Title: NGFI-A-binding protein 2 (Nab2), Cricetulus griseus [G3HW31]

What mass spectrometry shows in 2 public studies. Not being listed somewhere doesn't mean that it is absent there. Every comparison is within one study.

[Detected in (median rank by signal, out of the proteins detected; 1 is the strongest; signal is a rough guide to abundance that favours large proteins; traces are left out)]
- CHO-K1 cells	#3000 of 5500 (1 study)
- CHO-K1GS cells	#3200 of 4700 (1 study)

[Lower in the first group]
- non-antibody-producing CHO-K1GS cells grown in shake-flask culture | stationary phase (168 h) vs exponential growth phase (96 h) | 1.7x (n=4)